SAUSA300_2043 – Copper-sensing transcriptional repressor CsoR in Staphylococcus aureus

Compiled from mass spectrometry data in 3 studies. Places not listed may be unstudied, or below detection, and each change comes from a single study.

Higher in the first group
- Stk1 (pknB) disruption vs control sdrE disruption, in Staphylococcus aureus USA300 JE2 transposon mutants grown overnight in Todd Hewitt broth: 1.8-fold (n=4)
- 16 h vs 3 h of growth, in cells of Staphylococcus aureus USA300 LAC grown in TSB: 1.7-fold (n=4)
- 16 h vs 3 h of growth, in secreted proteins from Staphylococcus aureus USA300 LAC cultures grown in TSB: 1.9-fold (n=4)

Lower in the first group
- growth in milk vs growth on BHI, in Staphylococcus aureus JE2 (MRSA) cultures grown on agar: quantified only in BHI (n=5)
- growth in milk vs growth on bovine serum, in Staphylococcus aureus JE2 (MRSA) cultures grown on agar: quantified only in Serum (n=5)